# Homo sapiens SLC6A3 (Sodium-dependent dopamine transporter)

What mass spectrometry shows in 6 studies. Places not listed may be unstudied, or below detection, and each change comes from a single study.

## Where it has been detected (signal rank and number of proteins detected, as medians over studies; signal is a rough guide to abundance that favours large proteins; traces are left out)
- substantia nigra; no. 2400 of 5000 (2 studies, 1700 to 3200)
- Merkel cell carcinoma xenograft tumor (Homo sapiens with Mus musculus); no. 3600 of 11000 (1 study)

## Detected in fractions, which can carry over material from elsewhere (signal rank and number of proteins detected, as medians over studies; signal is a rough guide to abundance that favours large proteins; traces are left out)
- KOPN-8 cells, cell surface; no. 570 of 2100 (1 study)

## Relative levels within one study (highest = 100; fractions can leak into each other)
- KOPN-8 cells cell surface 100

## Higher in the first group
- human LUHMES cells differentiated towards neurons in culture | day 15 of differentiation vs day 0, wild type | quantified only in WT day 15 (n=3)

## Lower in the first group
- postmortem putamen of human donors | Parkinson's disease vs control | 3.1x (n=6)